Title: HVO_0769 – TRAM domain protein, Haloferax volcanii

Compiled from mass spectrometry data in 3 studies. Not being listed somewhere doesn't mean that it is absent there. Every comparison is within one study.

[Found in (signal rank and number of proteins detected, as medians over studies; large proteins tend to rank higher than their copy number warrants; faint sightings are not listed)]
• cultured cells | no. 190 of 2100 (2 studies, 77 to 300)

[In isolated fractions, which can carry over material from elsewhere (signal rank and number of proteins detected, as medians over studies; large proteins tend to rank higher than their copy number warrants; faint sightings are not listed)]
• cultured cells, membranes | no. 190 of 2200 (1 study)
• cultured cells, soluble fraction | no. 500 of 2200 (1 study)